Title: Chemotaxis protein CheV (VC_2006), Vibrio cholerae

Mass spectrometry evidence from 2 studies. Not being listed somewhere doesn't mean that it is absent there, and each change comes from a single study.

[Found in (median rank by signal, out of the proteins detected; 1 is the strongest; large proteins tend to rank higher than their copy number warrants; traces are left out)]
cultured cells [rank 580 of 2200 (1 study)]

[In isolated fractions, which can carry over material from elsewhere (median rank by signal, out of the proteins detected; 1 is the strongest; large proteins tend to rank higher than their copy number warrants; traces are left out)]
cultured cells, membranes [rank 370 of 1700 (1 study)]

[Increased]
Vibrio cholerae cells; rpoN knockout vs wild type: 1.4× (n=4)
Vibrio cholerae cells; luxO knockout vs wild type: 1.5× (n=4)

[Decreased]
Vibrio cholerae cells; luxO and hapR double knockout vs luxO knockout: 1.7× (n=4)